## Caenorhabditis elegans pad-1 – Protein pad-1

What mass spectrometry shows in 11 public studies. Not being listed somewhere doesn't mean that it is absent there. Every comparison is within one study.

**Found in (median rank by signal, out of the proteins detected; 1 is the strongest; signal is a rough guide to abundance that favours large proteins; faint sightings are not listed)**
• embryo [rank 1200 of 1900 (1 study)]
• young adult [rank 2300 of 5200 (2 studies, 2200 to 2500)]
• whole organism [rank 2200 of 4500 (3 studies, 2100 to 3400)]
• dauer larva [rank 2000 of 3100 (1 study)]
• whole animal [rank 3000 of 5500 (2 studies, 2900 to 3000)]
• whole body [rank 2900 of 5300 (2 studies, 2500 to 3300)]
• L4 larva [rank 3500 of 6000 (1 study)]

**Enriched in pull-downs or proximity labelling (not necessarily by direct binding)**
• streptavidin pull-downs from Caenorhabditis elegans worms; UFD-3 TurboID pull-down vs no TurboID control: 3.8x (n=3)